**arfgap1, ADP-ribosylation factor GTPase-activating protein 1, Danio rerio [Q5U370]**

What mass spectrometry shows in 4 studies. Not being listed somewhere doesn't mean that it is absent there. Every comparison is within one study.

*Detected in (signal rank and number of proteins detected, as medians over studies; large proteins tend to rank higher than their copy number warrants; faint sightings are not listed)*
• liver; rank 2800 of 5200 (1 study)
• larva; rank 3600 of 6000 (1 study)
• PAC2 cells; rank 3700 of 6400 (1 study)
• larval trunk; rank 4400 of 6800 (1 study)